BT_3401 (Toll-Interleukin receptor) in Bacteroides thetaiotaomicron

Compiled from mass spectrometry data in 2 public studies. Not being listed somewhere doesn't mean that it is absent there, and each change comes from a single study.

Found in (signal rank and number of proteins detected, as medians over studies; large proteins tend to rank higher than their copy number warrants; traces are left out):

* cultured cells | rank 880 of 1900 (1 study)

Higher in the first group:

* rokA (glucokinase) deletion vs wild type, in whole cells of Bacteroides thetaiotaomicron VPI-5482: 2x (n=5)
* rokA deletion in ppGpp0 background vs ppGpp0 alone, in whole cells of Bacteroides thetaiotaomicron VPI-5482: 2.7x (n=6)